## Carboxymethylenebutenolidase (ZMO1351), Zymomonas mobilis

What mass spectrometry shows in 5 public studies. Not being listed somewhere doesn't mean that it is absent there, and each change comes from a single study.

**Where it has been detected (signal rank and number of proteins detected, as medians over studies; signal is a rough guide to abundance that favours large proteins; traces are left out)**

* cultured cells  no. 840 of 1500 (5 studies, 730 to 850)

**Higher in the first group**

* sucrose-adapted growth vs glucose growth [cell pellets of Zymomonas mobilis ZM4 expressing Caulobacter crescentus glycosyl hydrolase GH3]: 1.6× (n=3)

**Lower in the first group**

* cellobiose-adapted growth vs glucose growth [extracellular fraction (culture supernatant) of Zymomonas mobilis ZM4 expressing Caulobacter crescentus glycosyl hydrolase GH3]: 2.5× (n=3)
* sucrose-adapted growth vs glucose growth [extracellular fraction (culture supernatant) of Zymomonas mobilis ZM4 expressing Caulobacter crescentus glycosyl hydrolase GH3]: 1.7× (n=3)